# Pnpt1 – polyribonucleotide nucleotidyltransferase, Mesocricetus auratus [A0A1U7QM06]

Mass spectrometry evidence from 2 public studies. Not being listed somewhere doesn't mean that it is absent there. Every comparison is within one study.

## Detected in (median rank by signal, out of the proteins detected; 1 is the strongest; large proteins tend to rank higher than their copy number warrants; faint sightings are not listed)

  BHK-21 cells — rank 670 of 7000 (1 study)
  inferior colliculus — rank 1800 of 5000 (1 study)

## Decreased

  4 °C cold exposure vs 37 °C — hamster BHK-21 fibroblast cells — 1.4-fold (n=4)